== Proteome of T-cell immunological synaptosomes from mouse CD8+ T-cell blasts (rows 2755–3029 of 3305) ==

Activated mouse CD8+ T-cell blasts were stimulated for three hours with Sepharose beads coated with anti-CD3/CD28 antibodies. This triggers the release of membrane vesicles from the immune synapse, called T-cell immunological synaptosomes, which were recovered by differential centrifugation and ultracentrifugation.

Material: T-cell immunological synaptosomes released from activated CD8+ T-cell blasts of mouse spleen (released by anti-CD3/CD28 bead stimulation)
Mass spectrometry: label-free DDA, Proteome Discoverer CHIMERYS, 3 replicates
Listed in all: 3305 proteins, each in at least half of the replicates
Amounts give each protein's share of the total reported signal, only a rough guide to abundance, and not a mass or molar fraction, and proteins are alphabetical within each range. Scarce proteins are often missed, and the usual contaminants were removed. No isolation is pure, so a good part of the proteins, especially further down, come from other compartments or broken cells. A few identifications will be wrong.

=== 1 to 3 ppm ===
Abcg2 – Broad substrate specificity ATP-binding cassette transporter ABCG2; annotated in: cell membrane and apical cell membrane
Abi2 – Abl interactor 2; annotated in: cell projection and lamellipodium
Abracl – Costars family protein ABRACL
Acvrl1 – Activin receptor type-1-like; annotated in: cell membrane
Adprs – ADP-ribosylhydrolase ARH3; annotated in: nucleus and cytoplasm
Afg3l1 – Mitochondrial inner membrane m-AAA protease component AFG3L1; annotated in: mitochondrion
Ago2 – Protein argonaute-2; annotated in: cytoplasm and p-body
Aifm1 – Apoptosis-inducing factor 1, mitochondrial; annotated in: mitochondrion and cytoplasm
Alg8 – Dolichyl pyrophosphate Glc1Man9GlcNAc2 alpha-1,3-glucosyltransferase; annotated in: endoplasmic reticulum
Amdhd2 – N-acetylglucosamine-6-phosphate deacetylase
Ankrd17 – Ankyrin repeat domain-containing protein 17; annotated in: cytoplasm and nucleus
Antxr2 – Anthrax toxin receptor 2; annotated in: membrane
Ap3m1 – AP-3 complex subunit mu-1; annotated in: Golgi and cytoplasmic vesicle membrane
Arfgap2 – ADP-ribosylation factor GTPase-activating protein 2; annotated in: cytoplasm and Golgi
Arhgap10 – Rho GTPase-activating protein 10; annotated in: cytoplasm and perinuclear region
Arhgap27 – Rho GTPase-activating protein 27; annotated in: cytoplasm and membrane
Arl13b – ADP-ribosylation factor-like protein 13B; annotated in: cell projection and cilium membrane
Arl4c – ADP-ribosylation factor-like protein 4C; annotated in: cell projection and filopodium
Arxes2 – Adipocyte-related X-chromosome expressed sequence 2; annotated in: endoplasmic reticulum
Atad1 – Outer mitochondrial transmembrane helix translocase; annotated in: mitochondrion and peroxisome
Atp11a – Phospholipid-transporting ATPase IH; annotated in: cell membrane and early endosome
Atp6ap2 – Renin receptor; annotated in: endoplasmic reticulum and lysosome
Atxn2l – Ataxin-2-like protein; annotated in: membrane and cytoplasm
Bcl10 – B-cell lymphoma/leukemia 10; annotated in: cytoplasm and membrane raft
Becn1 – Beclin-1; annotated in: cytoplasm and Golgi
Bin1 – Myc box-dependent-interacting protein 1; annotated in: nucleus and cytoplasm
Brca1 – Breast cancer type 1 susceptibility protein homolog; annotated in: nucleus and chromosome
Brix1 – Ribosome biogenesis protein BRX1 homolog; annotated in: nucleus and nucleolus
Brk1 – Protein BRICK1; annotated in: cytoplasm and cytoskeleton
Camk1d – Calcium/calmodulin-dependent protein kinase type 1D; annotated in: cytoplasm and nucleus
Ccdc88c – Protein Daple; annotated in: cytoplasm and cell junction
Cd63 – CD63 antigen; annotated in: cell membrane and lysosome
Cdc73 – Parafibromin; annotated in: nucleus
Cdca8 – Borealin; annotated in: nucleus and nucleolus
Cers2 – Ceramide synthase 2; annotated in: endoplasmic reticulum
Cfap20 – Cilia- and flagella-associated protein 20; annotated in: nucleus and cytoplasm
Cip2a – Protein CIP2A; annotated in: cytoplasm and chromosome
Cisd1 – CDGSH iron-sulfur domain-containing protein 1; annotated in: mitochondrion
Clasp1 – CLIP-associating protein 1; annotated in: cytoplasm and cytoskeleton
Cltb – Clathrin light chain B; annotated in: cytoplasmic vesicle membrane and membrane
Cnot2 – CCR4-NOT transcription complex subunit 2; annotated in: cytoplasm and nucleus
Cops7a – COP9 signalosome complex subunit 7a; annotated in: cytoplasm and nucleus
Coq6 – Ubiquinone biosynthesis monooxygenase COQ6, mitochondrial; annotated in: mitochondrion and Golgi
Cpne2 – Copine-2; annotated in: cytoplasm and nucleus
Cpsf6 – Cleavage and polyadenylation specificity factor subunit 6; annotated in: nucleus and nucleoplasm
Ctnnbl1 – Beta-catenin-like protein 1; annotated in: nucleus
Ctss – Cathepsin S; annotated in: lysosome and secreted
Dcp2 – m7GpppN-mRNA hydrolase; annotated in: cytoplasm and p-body
Ddx24 – ATP-dependent RNA helicase DDX24; annotated in: cytoplasm and nucleus
Ddx47 – Probable ATP-dependent RNA helicase DDX47; annotated in: nucleus and nucleolus
Ddx54 – ATP-dependent RNA helicase DDX54; annotated in: nucleus and nucleolus
Dgcr8 – Microprocessor complex subunit DGCR8; annotated in: nucleus and nucleolus
Dhodh – Dihydroorotate dehydrogenase (quinone), mitochondrial; annotated in: mitochondrion
Dhx58 – ATP-dependent RNA helicase DHX58; annotated in: cytoplasm
Dipk2a – Divergent protein kinase domain 2A; annotated in: Golgi and cytoplasmic vesicle
Dis3 – Exosome complex exonuclease RRP44; annotated in: cytoplasm and nucleus
Dmap1 – DNA methyltransferase 1-associated protein 1; annotated in: nucleus and cytoplasm
Dnm1l – Dynamin-1-like protein; annotated in: cytoplasm and cytosol
Dnpep – Aspartyl aminopeptidase; annotated in: cytoplasm
Dohh – Deoxyhypusine hydroxylase
Dtx2 – Probable E3 ubiquitin-protein ligase DTX2; annotated in: cytoplasm and nucleus
Dynll2 – Dynein light chain 2, cytoplasmic; annotated in: cytoplasm and cytoskeleton
Ebna1bp2 – Probable rRNA-processing protein EBP2; annotated in: nucleus and nucleolus
Eef2kmt – Protein-lysine N-methyltransferase EEF2KMT; annotated in: cytoplasm
Egr2 – E3 SUMO-protein ligase EGR2; annotated in: nucleus
Eif1ax – Eukaryotic translation initiation factor 1A, X-chromosomal; annotated in: cytoplasm
Eif2b4 – Translation initiation factor eIF2B subunit delta; annotated in: cytoplasm and cytosol
Eipr1 – EARP and GARP complex-interacting protein 1; annotated in: Golgi
Emc3 – ER membrane protein complex subunit 3; annotated in: endoplasmic reticulum
Emc7 – Endoplasmic reticulum membrane protein complex subunit 7; annotated in: endoplasmic reticulum
Enpp1 – Ectonucleotide pyrophosphatase/phosphodiesterase family member 1; annotated in: cell membrane and basolateral cell membrane
Eri1 – 3'-5' exoribonuclease 1; annotated in: cytoplasm and nucleus
Exoc6b – Exocyst complex component 6B
Exosc9 – Exosome complex component RRP45; annotated in: cytoplasm and nucleus
Faim – Fas apoptotic inhibitory molecule 1; annotated in: cytoplasm
Fam114a2 – Protein FAM114A2
Fam162a – Protein FAM162A; annotated in: mitochondrion
Fam234a – Protein FAM234A; annotated in: membrane
Fbln1 – Fibulin-1; annotated in: secreted and extracellular space
Fbxo21 – F-box only protein 21
Fbxo38 – F-box only protein 38; annotated in: cytoplasm and cytosol
Fhod1 – FH1/FH2 domain-containing protein 1; annotated in: cytoplasm and cytosol
Fkbp15 – FK506-binding protein 15; annotated in: cytoplasm and cell projection
Fry – Protein furry homolog; annotated in: cytoplasm and cytoskeleton
Fsaf1 – 40S small subunit processome assembly factor 1; annotated in: chromosome and nucleus
Fut8 – Alpha-(1,6)-fucosyltransferase; annotated in: Golgi
Gbp3 – Guanylate-binding protein 3; annotated in: cytoplasm and perinuclear region
Gemin2 – Gem-associated protein 2; annotated in: nucleus and gem
Gins4 – DNA replication complex GINS protein SLD5; annotated in: nucleus and chromosome
Gna12 – Guanine nucleotide-binding protein subunit alpha-12; annotated in: cell membrane and lateral cell membrane
Gnl1 – Guanine nucleotide-binding protein-like 1
Gnptab – N-acetylglucosamine-1-phosphotransferase subunits alpha/beta; annotated in: Golgi
Gpx3 – Glutathione peroxidase 3; annotated in: secreted
Gramd4 – GRAM domain-containing protein 4; annotated in: mitochondrion and endoplasmic reticulum
Gtf3c5 – General transcription factor 3C polypeptide 5; annotated in: nucleus
Guf1 – Translation factor Guf1, mitochondrial; annotated in: mitochondrion
Guk1 – Guanylate kinase; annotated in: photoreceptor inner segment and cytoplasm
Gyg1 – Glycogenin-1; annotated in: cytoplasm and nucleus
Haspin – Serine/threonine-protein kinase haspin; annotated in: nucleus and chromosome
Hccs – Holocytochrome c-type synthase; annotated in: mitochondrion and membrane
Hdgf – Hepatoma-derived growth factor; annotated in: nucleus and cytoplasm
Heg1 – Protein HEG homolog 1; annotated in: cell membrane and cell junction
Hells – Lymphocyte-specific helicase; annotated in: nucleus
Helz2 – 3'-5' exoribonuclease HELZ2; annotated in: cytoplasm
Hgh1 – Protein HGH1 homolog
Hnrnpdl – Heterogeneous nuclear ribonucleoprotein D-like; annotated in: nucleus and cytoplasm
Htra4 – Serine protease HTRA4; annotated in: secreted
Idh1 – Isocitrate dehydrogenase [NADP] cytoplasmic; annotated in: cytoplasm and cytosol
Idh2 – Isocitrate dehydrogenase [NADP], mitochondrial; annotated in: mitochondrion
Ikbkg – NF-kappa-B essential modulator; annotated in: cytoplasm and nucleus
Itpr3 – Inositol 1,4,5-trisphosphate-gated calcium channel ITPR3; annotated in: endoplasmic reticulum and cytoplasmic vesicle
Jade2 – E3 ubiquitin-protein ligase Jade-2
Jup – Junction plakoglobin; annotated in: cell junction and adherens junction
Kat2a – Histone acetyltransferase KAT2A; annotated in: nucleus and chromosome
Kcna3 – Potassium voltage-gated channel subfamily A member 3; annotated in: cell membrane
Kdm3a – Lysine-specific demethylase 3A; annotated in: cytoplasm and nucleus
Kif21b – Kinesin-like protein KIF21B; annotated in: cytoplasm and cytoskeleton
Klc1 – Kinesin light chain 1; annotated in: cell projection and growth cone
Klhl9 – Kelch-like protein 9
Kntc1 – Kinetochore-associated protein 1; annotated in: cytoplasm and nucleus
Kpna1 – Importin subunit alpha-5; annotated in: cytoplasm and nucleus
Kpna4 – Importin subunit alpha-3; annotated in: cytoplasm and nucleus
Lancl1 – Glutathione S-transferase LANCL1; annotated in: cytoplasm and cell membrane
Larp4 – La-related protein 4; annotated in: cytoplasm and stress granule
Larp4b – La-related protein 4B; annotated in: cytoplasm and cytosol
Lclat1 – Lysocardiolipin acyltransferase 1; annotated in: endoplasmic reticulum
Letm1 – Mitochondrial proton/calcium exchanger protein; annotated in: mitochondrion
Lig3 – DNA ligase 3; annotated in: nucleus
Lrba – Lipopolysaccharide-responsive and beige-like anchor protein; annotated in: cell membrane and endoplasmic reticulum
Lsg1 – Large subunit GTPase 1 homolog; annotated in: cytoplasm and endoplasmic reticulum
Lsm12 – Protein LSM12; annotated in: cytoplasm
Lsm3 – U6 snRNA-associated Sm-like protein LSm3; annotated in: nucleus
Lyrm4 – LYR motif-containing protein 4; annotated in: mitochondrion and nucleus
Lzic – Protein LZIC
Mat2b – Methionine adenosyltransferase 2 subunit beta
Mblac2 – Acyl-coenzyme A thioesterase MBLAC2; annotated in: endoplasmic reticulum and cell membrane
Mcm10 – Protein MCM10 homolog; annotated in: nucleus
Mdc1 – Mediator of DNA damage checkpoint protein 1; annotated in: nucleus and chromosome
Mdp1 – Magnesium-dependent phosphatase 1
Mepce – 7SK snRNA methylphosphate capping enzyme; annotated in: nucleus
Mesd – LRP chaperone MESD; annotated in: endoplasmic reticulum
Mia2 – Melanoma inhibitory activity protein 2; annotated in: endoplasmic reticulum
Micall1 – MICAL-like protein 1; annotated in: recycling endosome membrane and late endosome membrane
Mpp2 – MAGUK p55 subfamily member 2; annotated in: cell projection and dendrite
Mre11 – Double-strand break repair protein MRE11; annotated in: nucleus and chromosome
Mrpl4 – Large ribosomal subunit protein uL4m; annotated in: mitochondrion
Mrpl58 – Large ribosomal subunit protein mL62; annotated in: mitochondrion
Mrpl9 – Large ribosomal subunit protein bL9m; annotated in: mitochondrion
Mrps18b – Small ribosomal subunit protein mS40; annotated in: mitochondrion
Mrtfb – Myocardin-related transcription factor B; annotated in: nucleus
Mta3 – Metastasis-associated protein MTA3; annotated in: nucleus and cytoplasm
Naa25 – N-alpha-acetyltransferase 25, NatB auxiliary subunit; annotated in: cytoplasm
Nap1l4 – Nucleosome assembly protein 1-like 4; annotated in: nucleus and cytoplasm
Nat2 – Arylamine N-acetyltransferase 2; annotated in: cytoplasm
Ncbp1 – Nuclear cap-binding protein subunit 1; annotated in: nucleus and cytoplasm
Ncbp2 – Nuclear cap-binding protein subunit 2; annotated in: nucleus and cytoplasm
Ncdn – Neurochondrin; annotated in: cytoplasm and cytosol
Ndufa6 – NADH dehydrogenase [ubiquinone] 1 alpha subcomplex subunit 6; annotated in: mitochondrion
Necap2 – Adaptin ear-binding coat-associated protein 2; annotated in: cytoplasmic vesicle and clathrin-coated vesicle membrane
Nfyc – Nuclear transcription factor Y subunit gamma; annotated in: nucleus
Nmd3 – 60S ribosomal export protein NMD3; annotated in: cytoplasm and nucleus
Nmnat1 – Nicotinamide/nicotinic acid mononucleotide adenylyltransferase 1; annotated in: nucleus and cytoplasm
Nol10 – Nucleolar protein 10; annotated in: nucleus and nucleolus
Nosip – Nitric oxide synthase-interacting protein; annotated in: cytoplasm and nucleus
Nudt3 – Diphosphoinositol polyphosphate phosphohydrolase 1; annotated in: cytoplasm and nucleus
Nup88 – Nuclear pore complex protein Nup88; annotated in: nucleus and nuclear pore complex
Ormdl2 – ORM1-like protein 2; annotated in: endoplasmic reticulum
Osbpl3 – Oxysterol-binding protein-related protein 3; annotated in: endoplasmic reticulum and cytoplasm
Otud4 – OTU domain-containing protein 4; annotated in: cytoplasm and nucleus
Pank2 – Pantothenate kinase 2, mitochondrial; annotated in: cytoplasm and cytosol
Pdcd4 – Programmed cell death protein 4; annotated in: nucleus and cytoplasm
Pdk3 – [Pyruvate dehydrogenase (acetyl-transferring)] kinase isozyme 3, mitochondrial; annotated in: mitochondrion
Pgm2 – Phosphopentomutase; annotated in: cytoplasm and cytosol
Phlpp2 – PH domain leucine-rich repeat-containing protein phosphatase 2; annotated in: cytoplasm and membrane
Pi4k2a – Phosphatidylinositol 4-kinase type 2-alpha; annotated in: Golgi and membrane raft
Pitpnc1 – Cytoplasmic phosphatidylinositol transfer protein 1; annotated in: cytoplasm and nucleus
Plekha2 – Pleckstrin homology domain-containing family A member 2; annotated in: cytoplasm and cell membrane
Plekhb2 – Pleckstrin homology domain-containing family B member 2; annotated in: recycling endosome membrane
Plin3 – Perilipin-3; annotated in: lipid droplet and endosome membrane
Plxnd1 – Plexin-D1; annotated in: cell membrane and cell projection
Pmvk – Phosphomevalonate kinase; annotated in: cytoplasm and cytosol
Pnkp – Bifunctional polynucleotide phosphatase/kinase; annotated in: nucleus
Pole2 – DNA polymerase epsilon subunit 2; annotated in: nucleus
Polr1a – DNA-directed RNA polymerase I subunit RPA1; annotated in: nucleus and nucleolus
Ppwd1 – Peptidylprolyl isomerase domain and WD repeat-containing protein 1; annotated in: nucleus
Preb – Guanine nucleotide-exchange factor SEC12; annotated in: endoplasmic reticulum and nucleus
Prkag2 – 5'-AMP-activated protein kinase subunit gamma-2
Prkar2a – cAMP-dependent protein kinase type II-alpha regulatory subunit; annotated in: cytoplasm and cell membrane
Prmt3 – Protein arginine N-methyltransferase 3; annotated in: cytoplasm and cytosol
Prpf38b – Pre-mRNA-splicing factor 38B; annotated in: nucleus
Prpsap1 – Phosphoribosyl pyrophosphate synthase-associated protein 1
Psmd10 – 26S proteasome non-ATPase regulatory subunit 10; annotated in: cytoplasm and nucleus
Psmg2 – Proteasome assembly chaperone 2; annotated in: nucleus
Psmg4 – Proteasome assembly chaperone 4
Ptp4a3 – Protein tyrosine phosphatase type IVA 3; annotated in: cell membrane and early endosome
Ptpre – Receptor-type tyrosine-protein phosphatase epsilon; annotated in: cell membrane and cytoplasm
Purb – Transcriptional regulator protein Pur-beta; annotated in: nucleus
Q6PIU9 – Uncharacterized protein FLJ45252 homolog
Rab32 – Ras-related protein Rab-32; annotated in: mitochondrion and cytoplasmic vesicle
Rab33b – Ras-related protein Rab-33B; annotated in: Golgi and preautophagosomal structure membrane
Rabggta – Geranylgeranyl transferase type-2 subunit alpha
Rcc1 – Regulator of chromosome condensation; annotated in: nucleus and chromosome
Rfc3 – Replication factor C subunit 3; annotated in: nucleus
Rfk – Riboflavin kinase; annotated in: cytoplasm
Rgs3 – Regulator of G-protein signaling 3; annotated in: cytoplasm and cell membrane
Rnaseh2b – Ribonuclease H2 subunit B; annotated in: nucleus
Rnaseh2c – Ribonuclease H2 subunit C; annotated in: nucleus
Rnf31 – E3 ubiquitin-protein ligase RNF31; annotated in: cytoplasm
Rpa3 – Replication protein A 14 kDa subunit; annotated in: nucleus
S100a4 – Protein S100-A4; annotated in: secreted and nucleus
Saal1 – Protein SAAL1; annotated in: nucleus
Safb – Scaffold attachment factor B1; annotated in: nucleus
Samsn1 – SAM domain-containing protein SAMSN-1; annotated in: nucleus and cytoplasm
Sart3 – Spliceosome associated factor 3, U4/U6 recycling protein; annotated in: nucleus and nucleoplasm
Scin – Scinderin; annotated in: cytoplasm and cytoskeleton
Sco2 – Protein SCO2 homolog, mitochondrial; annotated in: mitochondrion
Sdad1 – Protein SDA1 homolog; annotated in: nucleus and nucleolus
Sema7a – Semaphorin-7A; annotated in: cell membrane
Senp3 – Sentrin-specific protease 3; annotated in: nucleus and nucleolus
Sh3glb2 – Endophilin-B2; annotated in: cytoplasm
Sidt1 – SID1 transmembrane family member 1; annotated in: membrane
Skic2 – Superkiller complex protein 2; annotated in: nucleus and cytoplasm
Slc30a1 – Proton-coupled zinc antiporter SLC30A1; annotated in: cell membrane and basolateral cell membrane
Slc43a2 – Large neutral amino acids transporter small subunit 4; annotated in: cell membrane and basolateral cell membrane
Slc43a3 – Equilibrative nucleobase transporter 1; annotated in: basolateral cell membrane
Slc44a1 – Choline transporter-like protein 1; annotated in: cell membrane and mitochondrion
Slc5a6 – Sodium-dependent multivitamin transporter; annotated in: cell membrane and apical cell membrane
Snrnp35 – U11/U12 small nuclear ribonucleoprotein 35 kDa protein; annotated in: nucleus
Snrnp40 – U5 small nuclear ribonucleoprotein 40 kDa protein; annotated in: nucleus
Snx27 – Sorting nexin-27; annotated in: early endosome membrane and cytoplasm
Spryd7 – SPRY domain-containing protein 7
Srgap3 – SLIT-ROBO Rho GTPase-activating protein 3
Srsf10 – Serine/arginine-rich splicing factor 10; annotated in: nucleus
Stam2 – Signal transducing adapter molecule 2; annotated in: cytoplasm and early endosome membrane
Stambpl1 – AMSH-like protease
Stx2 – Syntaxin-2; annotated in: membrane
Suclg1 – Succinate--CoA ligase [ADP/GDP-forming] subunit alpha, mitochondrial; annotated in: mitochondrion
Sumo1 – Small ubiquitin-related modifier 1; annotated in: nucleus and cytoplasm
Tamm41 – Phosphatidate cytidylyltransferase, mitochondrial; annotated in: mitochondrion
Tars2 – Threonine--tRNA ligase, mitochondrial; annotated in: mitochondrion
Tbc1d17 – TBC1 domain family member 17; annotated in: cytoplasmic vesicle and autophagosome
Tbce – Tubulin-specific chaperone E; annotated in: cytoplasm and cytoskeleton
Tbk1 – Serine/threonine-protein kinase TBK1; annotated in: cytoplasm
Tfdp1 – Transcription factor Dp-1; annotated in: nucleus and cytoplasm
Thbs1 – Thrombospondin-1; annotated in: secreted and cell surface
Thbs4 – Thrombospondin-4; annotated in: endoplasmic reticulum and sarcoplasmic reticulum
Thoc5 – THO complex subunit 5 homolog; annotated in: nucleus and cytoplasm
Timeless – Protein timeless homolog; annotated in: nucleus and chromosome
Timm13 – Mitochondrial import inner membrane translocase subunit Tim13; annotated in: mitochondrion
Timm44 – Mitochondrial import inner membrane translocase subunit TIM44; annotated in: mitochondrion
Tle3 – Transducin-like enhancer protein 3; annotated in: nucleus
Tmco1 – Calcium load-activated calcium channel; annotated in: endoplasmic reticulum and Golgi
Tmem109 – Voltage-gated monoatomic cation channel TMEM109; annotated in: nucleus and endoplasmic reticulum
Tmx1 – Thioredoxin-related transmembrane protein 1; annotated in: endoplasmic reticulum and mitochondrion
Tnfsf4 – Tumor necrosis factor ligand superfamily member 4; annotated in: membrane
Tnpo2 – Transportin-2; annotated in: cytoplasm and nucleus
Tprg1l – Tumor protein p63-regulated gene 1-like protein; annotated in: cytoplasmic vesicle and secretory vesicle
Tspan5 – Tetraspanin-5; annotated in: cell membrane
Txlna – Alpha-taxilin
Txndc12 – Thioredoxin domain-containing protein 12; annotated in: endoplasmic reticulum
Txndc5 – Thioredoxin domain-containing protein 5; annotated in: endoplasmic reticulum
Ube2e1 – Ubiquitin-conjugating enzyme E2 E1; annotated in: nucleus
Ubl4a – Ubiquitin-like protein 4A; annotated in: cytoplasm and cytosol
Uqcrq – Cytochrome b-c1 complex subunit 8; annotated in: mitochondrion
Urod – Uroporphyrinogen decarboxylase; annotated in: cytoplasm and cytosol
Usp8 – Ubiquitin carboxyl-terminal hydrolase 8; annotated in: cytoplasm and nucleus
Uvrag – UV radiation resistance-associated protein; annotated in: late endosome and lysosome
Vcpip1 – Deubiquitinating protein VCPIP1; annotated in: nucleus and cytoplasm
Vps33a – Vacuolar protein sorting-associated protein 33A; annotated in: cytoplasmic vesicle and late endosome membrane
Vps33b – Vacuolar protein sorting-associated protein 33B; annotated in: late endosome membrane and lysosome
Vps45 – Vacuolar protein sorting-associated protein 45; annotated in: Golgi and endosome membrane
Vps51 – Vacuolar protein sorting-associated protein 51 homolog; annotated in: Golgi and recycling endosome
Ythdc1 – YTH domain-containing protein 1; annotated in: nucleus
Znf207 – BUB3-interacting and GLEBS motif-containing protein ZNF207; annotated in: nucleus and chromosome
Znrd2 – Protein ZNRD2; annotated in: cytoplasm